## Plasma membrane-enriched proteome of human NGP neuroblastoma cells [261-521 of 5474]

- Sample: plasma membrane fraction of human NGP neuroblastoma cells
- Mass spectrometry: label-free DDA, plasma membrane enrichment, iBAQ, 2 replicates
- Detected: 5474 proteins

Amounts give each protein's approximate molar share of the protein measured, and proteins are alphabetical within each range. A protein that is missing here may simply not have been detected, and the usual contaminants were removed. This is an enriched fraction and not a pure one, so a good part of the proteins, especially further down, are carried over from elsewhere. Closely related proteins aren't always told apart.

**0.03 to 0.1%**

| gene | usual location |
| --- | --- |
| ABHD17B | cell membrane and recycling endosome membrane |
| ACLY | cytoplasm and cytosol |
| AHCY | cytoplasm and melanosome |
| AIMP1 | nucleus and cytoplasm |
| AIMP2 | cytoplasm and cytosol |
| ANP32E | cytoplasm and nucleus |
| ANXA5 |  |
| APEX1 | nucleus and nucleolus |
| APMAP | membrane |
| ARF5 | Golgi and cytoplasm |
| ARHGAP36 |  |
| ARHGEF2 | cytoplasm and cytoskeleton |
| ARL6IP5 | endoplasmic reticulum and cell membrane |
| ATIC | cytoplasm and cytosol |
| ATL2 | endoplasmic reticulum |
| ATP1A3 | cell membrane |
| ATP1B1 | cell membrane and apical cell membrane |
| ATP1B3 | apical cell membrane and basolateral cell membrane |
| ATP5MG | mitochondrion |
| ATP5MK | mitochondrion |
| ATP5PF | mitochondrion |
| ATP5PO | mitochondrion |
| ATP6V1C1 | cytoplasmic vesicle and secretory vesicle |
| ATP6V1G1 | apical cell membrane |
| ATP6V1H | cytoplasmic vesicle and clathrin-coated vesicle membrane |
| BANF1 | nucleus and chromosome |
| BET1 | endoplasmic reticulum and Golgi |
| CAD | cytoplasm and nucleus |
| CAPZA1 | cytoplasm and cytoskeleton |
| CAPZA2 |  |
| CASK | nucleus and cytoplasm |
| CCDC47 | endoplasmic reticulum and rough endoplasmic reticulum membrane |
| CD59 | cell membrane and secreted |
| CDC42 | cell membrane and cytoplasm |
| CLTC | cytoplasmic vesicle membrane and membrane |
| CNTFR | cell membrane |
| CNTN1 | cell membrane |
| COX7A2 | mitochondrion |
| CPNE3 | nucleus and cytoplasm |
| CSE1L | cytoplasm and nucleus |
| CTSC | lysosome |
| CTSD | lysosome and melanosome |
| CYB5B | mitochondrion |
| DARS1 | cytoplasm and cytosol |
| DAZAP1 | cytoplasm and nucleus |
| DDOST | endoplasmic reticulum |
| DDR2 | cell membrane |
| DDRGK1 | endoplasmic reticulum |
| DDX17 | nucleus and nucleolus |
| DDX39B | nucleus and cytoplasm |
| DDX5 | nucleus and nucleolus |
| DHCR7 | endoplasmic reticulum |
| DNAJC5 | cytoplasm and cytosol |
| DPM3 | endoplasmic reticulum |
| DPYSL2 | cytoplasm and cytosol |
| DPYSL5 | cytoplasm |
| DYNC1H1 | cytoplasm and cytoskeleton |
| DYNLL1 | cytoplasm and cytoskeleton |
| EEF1D | nucleus |
| EEF1G |  |
| EIF2S1 | cytoplasm and stress granule |
| EIF2S3/EIF2S3B | cytoplasm and cytosol |
| EIF4A3 | nucleus and cytoplasm |
| EIF6 | cytoplasm and nucleus |
| EPRS1 | cytoplasm and cytosol |
| FARP1 | cell membrane and synapse |
| FARSA | cytoplasm |
| FARSB | cytoplasm |
| FASN | cytoplasm and melanosome |
| FBL | nucleus and nucleolus |
| G3BP1 | cytoplasm and cytosol |
| GAA | lysosome |
| GAR1 | nucleus and nucleolus |
| GBA1 | lysosome |
| GNA13 | cell membrane and melanosome |
| GNAI1 | nucleus and cytoplasm |
| GNAI3 | cytoplasm and cell membrane |
| GNAQ | cell membrane and Golgi |
| GNAS | cell membrane and apical cell membrane |
| GNB4 |  |
| GNG10 | cell membrane |
| GOLIM4 | Golgi and endosome membrane |
| GOSR2 | Golgi and endoplasmic reticulum |
| H1-10 | nucleus and chromosome |
| H1-5 | nucleus and chromosome |
| H3-3A | nucleus and chromosome |
| HDGF | nucleus and cytoplasm |
| HMOX2 | microsome membrane and endoplasmic reticulum |
| HNRNPAB | nucleus and cytoplasm |
| HNRNPR | nucleus and microsome |
| HRAS | cell membrane and Golgi |
| HYOU1 | endoplasmic reticulum |
| IER3IP1 | endoplasmic reticulum |
| IGF2BP1 | nucleus and cytoplasm |
| ILF3 | nucleus and nucleolus |
| IMPDH2 | cytoplasm and nucleus |
| JAGN1 | endoplasmic reticulum |
| KDELR2 | endoplasmic reticulum and Golgi |
| KHDRBS1 | nucleus and cytoplasm |
| KPNB1 | cytoplasm and nucleus |
| KTN1 | endoplasmic reticulum |
| LAMP1 | lysosome and endosome membrane |
| LAMTOR2 | late endosome membrane and lysosome |
| LARS1 | cytoplasm |
| LIPA | lysosome |
| LMAN1 | endoplasmic reticulum and Golgi |
| LMNB1 | nucleus |
| LNPK | endoplasmic reticulum |
| M6PR | lysosome |
| MACROH2A1 | nucleus and chromosome |
| MAP1B | cytoplasm and cytoskeleton |
| MAP1LC3B/MAP1LC3B2 | cytoplasmic vesicle and autophagosome membrane |
| MARCKSL1 | cytoplasm and cytoskeleton |
| MARS1 | cytoplasm and cytosol |
| MLEC | endoplasmic reticulum |
| MTCH2 | mitochondrion |
| MTHFD1 | cytoplasm |
| MYH10 | cell projection and lamellipodium |
| MYL12A/MYL12B/MYL9 |  |
| NCAM1 | cell membrane and secreted |
| NCLN | endoplasmic reticulum |
| NDUFA5 | mitochondrion |
| NGFR | cell membrane and cytoplasm |
| NIPSNAP1 | mitochondrion |
| NME1 | cytoplasm and nucleus |
| NOP56 | nucleus and nucleolus |
| OSTC | endoplasmic reticulum and membrane |
| PAICS |  |
| PALM | cell membrane and cell projection |
| PARK7 | cell membrane and cytoplasm |
| PARP1 | chromosome and nucleus |
| PCBP1 | nucleus and cytoplasm |
| PCBP2 | nucleus and cytoplasm |
| PDIA4 | endoplasmic reticulum and melanosome |
| PEBP1 | cytoplasm |
| PEX11B | peroxisome |
| PFKM | cytoplasm |
| PGAM1 |  |
| PGD | cytoplasm |
| PGRMC1 | microsome membrane and smooth endoplasmic reticulum membrane |
| PGRMC2 | membrane and nucleus |
| PHGDH |  |
| PI4K2A | Golgi and membrane raft |
| PIP4P1 | late endosome membrane and lysosome |
| PLD3 | endoplasmic reticulum and lysosome |
| PPA1 | cytoplasm |
| PPP1CA | cytoplasm and nucleus |
| PPP2CA | cytoplasm and nucleus |
| PPP2R1A | cytoplasm and nucleus |
| PRDX6 | cytoplasm and lysosome |
| PREB | endoplasmic reticulum and nucleus |
| PRKCSH | endoplasmic reticulum |
| PRKDC | nucleus and nucleolus |
| PSAP | lysosome and secreted |
| PSAT1 |  |
| PSMA2 | cytoplasm and nucleus |
| PSMA4 | cytoplasm and nucleus |
| PSMA5 | cytoplasm and nucleus |
| PSMA6 | cytoplasm and nucleus |
| PSMA7 | cytoplasm and nucleus |
| PSMB2 | cytoplasm and nucleus |
| PSMB3 | cytoplasm and nucleus |
| PSMB4 | cytoplasm and nucleus |
| PSMB5 | cytoplasm and nucleus |
| PSMB6 | cytoplasm and nucleus |
| PTK7 | membrane and cell junction |
| PTRH2 | mitochondrion |
| PTTG1IP | membrane and cytoplasm |
| RAB11A | cell membrane and endosome membrane |
| RAB1B | cytoplasm and membrane |
| RAB2B | cell membrane and endoplasmic reticulum |
| RACK1 | cell membrane and cytoplasm |
| RALA | cell membrane and cleavage furrow |
| RALB | cell membrane and midbody |
| RAP1A | cell membrane and cytoplasm |
| RARS1 | cytoplasm and cytosol |
| RBM8A | nucleus and cytoplasm |
| RCN2 | endoplasmic reticulum |
| RDH11 | endoplasmic reticulum |
| REEP5 | endoplasmic reticulum and sarcoplasmic reticulum membrane |
| RER1 | Golgi |
| RFTN1 | cell membrane and cytoplasm |
| RHOB | late endosome membrane and cell membrane |
| RPL13 | cytoplasm |
| RPL26 | cytoplasm |
| RPL26L1 |  |
| RPL28 | cytoplasm |
| RPL31 | cytoplasm |
| RPL32 | cytoplasm |
| RPL36A | cytoplasm |
| RPL38 | cytoplasm |
| RPL39P5/RPL39 |  |
| RPS16 | cytoplasm and nucleus |
| RPS18 | cytoplasm |
| RPS26/RPS26P11 | cytoplasm and cytosol |
| RPS9 | cytoplasm and nucleus |
| RTN4 | endoplasmic reticulum and cell membrane |
| RTRAF | nucleus and cytoplasm |
| RUVBL1 | nucleus and nucleoplasm |
| SCAMP1 | Golgi and recycling endosome membrane |
| SCAMP2 | Golgi and recycling endosome membrane |
| SEC22B | endoplasmic reticulum and Golgi |
| SEPTIN2 | cytoplasm and cytoskeleton |
| SFPQ | nucleus and cytoplasm |
| SGPL1 | endoplasmic reticulum |
| SLC16A7 | cell membrane and basolateral cell membrane |
| SLC25A3 | mitochondrion |
| SLC31A1 | cell membrane and early endosome membrane |
| SLC3A2 | apical cell membrane and cell membrane |
| SNAP25 | cytoplasm and perinuclear region |
| SND1 | cytoplasm and nucleus |
| SNRPC | nucleus |
| SNRPD2 | cytoplasm and cytosol |
| SPCS2 | endoplasmic reticulum |
| SPCS3 | endoplasmic reticulum |
| SPNS1 | lysosome and mitochondrion |
| SPTBN1 | cytoplasm and cytoskeleton |
| SPTBN2 | cytoplasm and cytoskeleton |
| SRSF7 | nucleus and cytoplasm |
| SSR1 | endoplasmic reticulum |
| SSR3 | endoplasmic reticulum |
| SSR4 | endoplasmic reticulum |
| ST13/ST13P5/ST13P4 | cytoplasm |
| STIP1 | cytoplasm and nucleus |
| STX12 | endosome membrane and Golgi |
| STX1A | cytoplasmic vesicle and secretory vesicle |
| STX7 | early endosome membrane |
| STXBP1 | cytoplasm and cytosol |
| SV2A | presynapse and cytoplasmic vesicle |
| SYNCRIP | cytoplasm and microsome |
| SYNGR1 | cytoplasmic vesicle and secretory vesicle |
| THEM6 | secreted |
| THY1 | cell membrane |
| TM9SF2 | endosome membrane and Golgi |
| TMED5 | endoplasmic reticulum and Golgi |
| TMED9 | endoplasmic reticulum and Golgi |
| TMEM205 | membrane |
| TMEM33 | endoplasmic reticulum and melanosome |
| TOMM40 | mitochondrion |
| TOMM70 | mitochondrion |
| TSPAN13 | membrane |
| TTYH3 | cell membrane |
| TUBB3 | cytoplasm and cytoskeleton |
| TUBB4B | cytoplasm and cytoskeleton |
| TUBB8 | cytoplasm and cytoskeleton |
| TXN | nucleus and cytoplasm |
| TXNDC12 | endoplasmic reticulum |
| TXNDC5 | endoplasmic reticulum |
| UBE2I | nucleus and cytoplasm |
| UQCRC2 | mitochondrion |
| UQCRH/UQCRHL | mitochondrion |
| VAMP2 | cytoplasmic vesicle and secretory vesicle |
| VAMP3 | early endosome membrane and recycling endosome membrane |
| VAMP7 | cytoplasmic vesicle and secretory vesicle membrane |
| VAPA | endoplasmic reticulum and cell membrane |
| VAPB | endoplasmic reticulum |
| VCP | cytoplasm and cytosol |
| VDAC3 | mitochondrion and membrane |
| WBP2 | cytoplasm and nucleus |
| XPO1 | cytoplasm and nucleus |
| YBX1 | cytoplasm and nucleus |